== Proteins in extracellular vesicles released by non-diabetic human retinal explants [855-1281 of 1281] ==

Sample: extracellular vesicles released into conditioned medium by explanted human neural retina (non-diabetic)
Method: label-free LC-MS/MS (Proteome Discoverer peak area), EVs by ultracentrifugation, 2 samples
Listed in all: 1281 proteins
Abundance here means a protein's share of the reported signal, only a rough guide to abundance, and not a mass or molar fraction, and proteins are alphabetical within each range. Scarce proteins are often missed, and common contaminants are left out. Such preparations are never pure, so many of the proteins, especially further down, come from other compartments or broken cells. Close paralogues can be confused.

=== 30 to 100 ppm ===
AASDHPPT: annotated in: cytoplasm and cytosol; ACTR10: annotated in: cytoplasm and cytoskeleton; ANXA4: annotated in: zymogen granule membrane; ARCN1: annotated in: cytoplasm and Golgi; B2M: annotated in: secreted and cell surface; BLVRB: annotated in: cytoplasm; CFI; CNP: annotated in: membrane and melanosome; CPSF6; CSTF1: annotated in: nucleus; DCTN5; DCXR; DDAH1; DNAJA2: annotated in: membrane; DNAJC5: annotated in: cytoplasm and cytosol; DSTN; EPB41L1: annotated in: cytoplasm and cytoskeleton; EPM2AIP1: annotated in: endoplasmic reticulum; ERI3; ERP44: annotated in: endoplasmic reticulum.
FBL; FTO: annotated in: nucleus and cytoplasm; GAA: annotated in: lysosome; GMPS: annotated in: cytoplasm and cytosol; GOT1: annotated in: cytoplasm; HSPB1: annotated in: cytoplasm and nucleus; HTT: annotated in: cytoplasm and nucleus; IGHG2: annotated in: secreted and cell membrane; ILK: annotated in: cell junction and focal adhesion; IMPG1: annotated in: cell projection and cilium; KPNA6; LGALS1: annotated in: secreted and extracellular space; LIN7A: annotated in: cell membrane and basolateral cell membrane; LIN7C: annotated in: cell membrane and basolateral cell membrane; LMAN1: annotated in: endoplasmic reticulum and Golgi; MAN1A1: annotated in: Golgi; MAT2B; MEMO1; MYL6; MYO6.
NANS; NEFH: annotated in: cytoplasm and cytoskeleton; NOP56: annotated in: nucleus and nucleolus; NT5DC1; OARD1; PAPOLA; PHYHIPL; PICALM: annotated in: cell membrane and membrane; PPME1; PPP5C; PRDX6: annotated in: cytoplasm and lysosome; PRP4K: annotated in: nucleus and chromosome; PSMA4: annotated in: cytoplasm and nucleus; PSMB1: annotated in: cytoplasm and nucleus; PSMB2: annotated in: cytoplasm and nucleus; PSMB4: annotated in: cytoplasm and nucleus; PSMB6: annotated in: cytoplasm and nucleus; PSMD10; PSMD14; PURB: annotated in: nucleus.
PVALB; QNG1; RAB2B: annotated in: cell membrane and endoplasmic reticulum; RAB3GAP1: annotated in: cytoplasm and endoplasmic reticulum; REEP5: annotated in: endoplasmic reticulum and sarcoplasmic reticulum membrane; RNH1: annotated in: cytoplasm and nucleus; RPL26: annotated in: cytoplasm; RPL35A: annotated in: cytoplasm; RPL8; RPS13: annotated in: cytoplasm and nucleus; RPS17: annotated in: cytoplasm and nucleus; RUVBL2: annotated in: nucleus and nucleoplasm; SCAMP5: annotated in: cell membrane and Golgi; SEC23A; SEC23B: annotated in: cytoplasmic vesicle and copii-coated vesicle membrane; SEC31A: annotated in: cytoplasm and cytoplasmic vesicle; SEPT10; SERPINA3: annotated in: secreted; SET; SF3B2.
SFRS11; SLC16A1: annotated in: cell membrane and basolateral cell membrane; SLC25A4: annotated in: mitochondrion and membrane; SLC3A2; SND1: annotated in: cytoplasm and nucleus; SPTBN2: annotated in: cytoplasm and cytoskeleton; SRP72: annotated in: cytoplasm and endoplasmic reticulum; SUGP2; SUPT5H: annotated in: nucleus; SYNE2: annotated in: nucleus and sarcoplasmic reticulum membrane; TAGLN3; TARS3: annotated in: cytoplasm and nucleus; TBCC: annotated in: cytoplasm; TGFBI: annotated in: secreted and extracellular space; TNPO2: annotated in: cytoplasm and nucleus; TPT1: annotated in: cytoplasm; TRIM36; TTLL12: annotated in: cytoplasm and midbody; UFL1: annotated in: endoplasmic reticulum and cytoplasm; VPS36: annotated in: cytoplasm and endosome.
VPS45; XPO7: annotated in: cytoplasm and nucleus.

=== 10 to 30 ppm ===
ACAT2: annotated in: cytoplasm and cytosol; ACO2: annotated in: mitochondrion; ADAR; ADPRH; ADSL; ALDH1L1: annotated in: cytoplasm and cytosol; AMPD2; AMPH: annotated in: cytoplasmic vesicle and secretory vesicle; ANK2: annotated in: cytoplasm and cytoskeleton; ANXA1: annotated in: nucleus and cytoplasm; ANXA2: annotated in: secreted and extracellular space; ANXA7.
ASMTL; ATG4B: annotated in: cytoplasm and cytosol; ATP5F1A: annotated in: mitochondrion and cell membrane; ATP6V1C1: annotated in: cytoplasmic vesicle and secretory vesicle; BBS1: annotated in: cell projection and cilium membrane; BCAP31: annotated in: endoplasmic reticulum; BPNT1; BZW1; C1QTNF3: annotated in: secreted; CA14: annotated in: membrane; CAPN2: annotated in: cytoplasm and cell membrane; CBX5: annotated in: nucleus and chromosome.
CD59; CDK5RAP3: annotated in: endoplasmic reticulum and cytoplasm; CHD4; CKMT1A: annotated in: mitochondrion; CLTB: annotated in: cytoplasmic vesicle membrane and membrane; CLTRN: annotated in: cell membrane; CMTR1: annotated in: nucleus; CNOT1: annotated in: cytoplasm and p-body; COMT: annotated in: cytoplasm and cell membrane; CORO1B: annotated in: cytoplasm and cytoskeleton; CORO1C: annotated in: cell membrane and cell projection; CROCC: annotated in: cytoplasm and cytoskeleton.
CROT; CSDE1: annotated in: cytoplasm and stress granule; CTNNB1; CTNNBL1: annotated in: nucleus and cytoplasm; CUL2: annotated in: nucleus; CUL3: annotated in: nucleus and Golgi; CYCS; CYFIP1: annotated in: cytoplasm and perinuclear region; DAZAP1; DCAF7: annotated in: cytoplasm and nucleus; DDX19A; DDX23: annotated in: nucleus and chromosome.
DHPS; DHX16: annotated in: nucleus and nucleoplasm; DHX8: annotated in: nucleus; DMBT1: annotated in: secreted; DNAJA1: annotated in: membrane and cytoplasm; DYNC1I2: annotated in: cytoplasm and cytoskeleton; EEF1D: annotated in: nucleus; EIF5A; EIF6: annotated in: cytoplasm and nucleus; ELAVL1: annotated in: cytoplasm and nucleus; ELP1: annotated in: cytoplasm and nucleus; EML3.
ETF1; EXT1: annotated in: Golgi and endoplasmic reticulum; FABP7: annotated in: cytoplasm; FAM120A: annotated in: cytoplasm and cell membrane; FDPS: annotated in: cytoplasm; FGG; FLNC: annotated in: cytoplasm and membrane; FN1: annotated in: secreted and extracellular space; FTH1: annotated in: cytoplasm and lysosome; GMPR2; GNG7: annotated in: cell membrane; GSK3B: annotated in: cytoplasm and nucleus.
GSS; H1-10: annotated in: nucleus and chromosome; H3BMM5 (Vacuolar protein sorting-associated protein 33A); HACE1: annotated in: Golgi and cytoplasm; HAGH; HMGN2: annotated in: nucleus and cytoplasm; HSPB6: annotated in: cytoplasm and nucleus; HSPG2: annotated in: secreted and extracellular space; HUWE1: annotated in: cytoplasm and nucleus; IFT25: annotated in: cell projection and cilium; IGF2BP2: annotated in: nucleus and cytoplasm; IGHM.
IMPA1; IMPDH2: annotated in: cytoplasm and nucleus; KDM1A: annotated in: nucleus and chromosome; KIF21A: annotated in: cytoplasm and cytoskeleton; KLC1; KRAS: annotated in: cell membrane and endomembrane system; LMNB1: annotated in: nucleus; LMNB2; LRP1: annotated in: cell membrane and membrane; LSM4; LUC7L2: annotated in: nucleus and nucleoplasm; LUM: annotated in: secreted and extracellular space.
LYPLAL1: annotated in: cytoplasm and cytosol; MAP1S: annotated in: nucleus and cytoplasm; MAP2K2: annotated in: cytoplasm and membrane; MFGE8: annotated in: membrane and secreted; MGARP: annotated in: mitochondrion; MOB1B: annotated in: cytoplasm and nucleus; MTA2: annotated in: nucleus; MTMR1; MTREX: annotated in: nucleus and nucleoplasm; MYEF2; NCKAP1: annotated in: cell membrane and cell projection; NDRG1: annotated in: cytoplasm and cytosol.
NEFM; NLE1: annotated in: nucleus and nucleolus; NOLC1: annotated in: nucleus and nucleolus; NPLOC4: annotated in: cytoplasm and cytosol; NQO2: annotated in: cytoplasm; NRAS: annotated in: cell membrane and Golgi; NUDT16: annotated in: nucleus and nucleoplasm; NUDT2; NUP43: annotated in: chromosome and centromere; NXF1: annotated in: nucleus and nucleoplasm; OSBPL1A: annotated in: late endosome; OSCP1.
OSGEP: annotated in: cytoplasm and nucleus; P4HB: annotated in: endoplasmic reticulum and melanosome; PACS1: annotated in: Golgi; PADI2: annotated in: cytoplasm; PAFAH1B2: annotated in: cytoplasm; PAICS; PANK4: annotated in: cytoplasm; PCYOX1L: annotated in: secreted; PCYT2; PDCD4: annotated in: nucleus and cytoplasm; PDCD6: annotated in: endoplasmic reticulum and cytoplasmic vesicle; PDIA6: annotated in: endoplasmic reticulum and cell membrane.
PDS5B: annotated in: nucleus; PEA15: annotated in: cytoplasm; PGM2: annotated in: cytoplasm and cytosol; PGM3; PGP; PLEC: annotated in: cytoplasm and cytoskeleton; PM20D2; PNN: annotated in: nucleus and cell junction; PPM1B: annotated in: cytoplasm and cytosol; PPP2R4; PRCP: annotated in: lysosome; PRKCSH.
PRPF31; PRPF6: annotated in: nucleus and nucleoplasm; PRXL2A: annotated in: cytoplasm and secreted; PSAP: annotated in: lysosome and secreted; PSAT1; PSMG1: annotated in: cytoplasm and endoplasmic reticulum; PSPC1; PSPH; PTGR1: annotated in: cytoplasm; PTPA: annotated in: cytoplasm and nucleus; RAB18: annotated in: endoplasmic reticulum and Golgi; RAB2A: annotated in: endoplasmic reticulum and melanosome.
RAB3GAP2: annotated in: cytoplasm and endoplasmic reticulum; RAB5A: annotated in: cell membrane and early endosome membrane; RAB5B: annotated in: cell membrane and early endosome membrane; RAB6C: annotated in: nucleus and cytoplasm; RABGGTA; RABL6; RAP1GDS1: annotated in: cytoplasm and cytosol; RBM14: annotated in: nucleus and nucleolus; RBP1: annotated in: cytoplasm and lipid droplet; RBX1: annotated in: cytoplasm and nucleus; RDH11: annotated in: endoplasmic reticulum; RDH12: annotated in: endoplasmic reticulum.
RPE65: annotated in: cytoplasm and cell membrane; RPL29: annotated in: cytoplasm; RPL37A; RPS10: annotated in: cytoplasm and nucleus; RPS12: annotated in: cytoplasm and nucleus; RPS15: annotated in: cytoplasm; RTN1: annotated in: endoplasmic reticulum and Golgi; S100A1: annotated in: cytoplasm and sarcoplasmic reticulum; SAP18: annotated in: nucleus and cytoplasm; SEC24B: annotated in: cytoplasmic vesicle and copii-coated vesicle membrane; SEPT5; SEPTIN9: annotated in: cytoplasm and cytoskeleton.
SERPING1; SF3A1: annotated in: nucleus; SHMT1: annotated in: cytoplasm; SKP1; SLC17A7: annotated in: cytoplasmic vesicle and secretory vesicle; SMARCA5: annotated in: nucleus and chromosome; SMARCC2: annotated in: nucleus; SNAP91; SNF8: annotated in: cytoplasm and endosome membrane; SNRPF: annotated in: cytoplasm and cytosol; SNX6: annotated in: early endosome and early endosome membrane; SPTB: annotated in: cytoplasm and cytoskeleton.
SPTBN1: annotated in: cytoplasm and cytoskeleton; SRP68: annotated in: cytoplasm and nucleus; STAG2: annotated in: nucleus and chromosome; SULT1A1: annotated in: cytoplasm; SYN1: annotated in: synapse and Golgi; TECR: annotated in: endoplasmic reticulum; THOP1: annotated in: cytoplasm; THRAP3: annotated in: nucleus and nucleoplasm; TMED10: annotated in: endoplasmic reticulum and Golgi; TMED7: annotated in: endoplasmic reticulum and Golgi; TNPO1: annotated in: cytoplasm and nucleus; TOLLIP.
TPP1; TTC8; TXNL1: annotated in: cytoplasm and nucleus; UBE2Z: annotated in: cytoplasm and nucleus; UBE4A: annotated in: cytoplasm; UCHL5: annotated in: cytoplasm and nucleus; UPF1: annotated in: cytoplasm and p-body; UQCRC2: annotated in: mitochondrion; UROD: annotated in: cytoplasm and cytosol; USP11; USP39; USP9X: annotated in: cytoplasm and cytosol.
VAPA: annotated in: endoplasmic reticulum and cell membrane; VAPB: annotated in: endoplasmic reticulum; VDAC1: annotated in: mitochondrion and cell membrane; VTA1; WDR13; WDR54: annotated in: vesicle and cytoplasm; XPOT: annotated in: nucleus and cytoplasm; YARS1: annotated in: cytoplasm and nucleus.

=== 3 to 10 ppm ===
ABAT: annotated in: mitochondrion; ACTN1: annotated in: cytoplasm and cytoskeleton; ACTN4: annotated in: nucleus and cytoplasm; AIFM1: annotated in: mitochondrion and cytoplasm; ARGLU1: annotated in: nucleus and chromosome; ARL6IP5: annotated in: endoplasmic reticulum and cell membrane; BAZ1B: annotated in: nucleus; BBS7: annotated in: cell projection and cilium membrane; BIN1: annotated in: nucleus and cytoplasm; BLVRA: annotated in: cytoplasm and cytosol; BPGM; C16orf62; CELF2; CFAP20: annotated in: nucleus and cytoplasm; CLASP1: annotated in: cytoplasm and cytoskeleton; CLIC6: annotated in: cytoplasm and cell membrane; CSNK2A2: annotated in: nucleus and cytoplasm; DCTN3: annotated in: cytoplasm and cytoskeleton; ELAVL4; EXOC8: annotated in: cytoplasm and perinuclear region; FKBP2: annotated in: endoplasmic reticulum; FXR1; GORASP2: annotated in: Golgi and endoplasmic reticulum.
HTRA1: annotated in: cell membrane and secreted; IDI1: annotated in: peroxisome; KIAA0513: annotated in: cytoplasm; KIAA1468; KIFBP: annotated in: cytoplasm and cytoskeleton; LCP2; MTA1; MTX2; MYBBP1A; NBEA; NHERF1: annotated in: cytoplasm and apical cell membrane; NOP58: annotated in: nucleus and nucleolus; NRBP1: annotated in: cytoplasm and cell cortex; NT5C2: annotated in: cytoplasm and cytosol; NUDT5: annotated in: nucleus; NUP37: annotated in: chromosome and centromere; PAFAH1B3: annotated in: cytoplasm; PBDC1; PFAS: annotated in: cytoplasm; PITPNM1: annotated in: cytoplasm and Golgi; PLCD4: annotated in: membrane and nucleus; PPP1R8: annotated in: nucleus and cytoplasm; PPP2R5D.
PRKAR1B; PRSS23: annotated in: secreted; PTGR2: annotated in: cytoplasm; PTPN11: annotated in: cytoplasm and nucleus; RALB: annotated in: cell membrane and midbody; RECQL: annotated in: nucleus; REEP6; SAE1: annotated in: nucleus; SHMT2: annotated in: mitochondrion and cytoplasm; SRRM1; STAG1: annotated in: nucleus and chromosome; STMN1: annotated in: cytoplasm and cytoskeleton; TBL1XR1; TCOF1; TERF2IP: annotated in: nucleus and cytoplasm; TSN; UBA5; UBR4: annotated in: cytoplasm and cytoskeleton; UQCRC1: annotated in: mitochondrion; USP10: annotated in: cytoplasm and nucleus; USP14; VBP1: annotated in: cytoplasm and nucleus; VCL: annotated in: cell membrane and cell junction.
WDR26; XPO4; XPO5: annotated in: nucleus and cytoplasm; YTHDC1: annotated in: nucleus.

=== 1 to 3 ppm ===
ACIN1; ASAH1: annotated in: lysosome and secreted; BCL2L13: annotated in: mitochondrion and nucleus; DNMT1: annotated in: nucleus; FUBP1: annotated in: nucleus; FUBP3: annotated in: nucleus; ITGAV: annotated in: cell membrane and cell junction; KHSRP: annotated in: nucleus and cytoplasm; KIF1A: annotated in: cytoplasm and cytoskeleton; MAP2K6: annotated in: nucleus and cytoplasm; MARCKS; MT1H; MYO5A; PLAA; POLR2E: annotated in: nucleus and nucleolus; PREPL: annotated in: cytoplasm and cytosol.
RANGAP1: annotated in: cytoplasm and nucleus; RP11-320F15.1; SNAP25: annotated in: cytoplasm and perinuclear region; VPS4A: annotated in: late endosome membrane and midbody; VPS4B: annotated in: late endosome membrane; XRN2: annotated in: nucleus and nucleolus; YY1: annotated in: nucleus.

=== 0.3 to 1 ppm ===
DBN1: annotated in: cytoplasm and cell projection; NUCKS1: annotated in: nucleus and chromosome; PTN: annotated in: secreted; STIP1: annotated in: cytoplasm and nucleus.

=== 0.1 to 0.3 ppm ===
PBXIP1: annotated in: cytoplasm and cytoskeleton.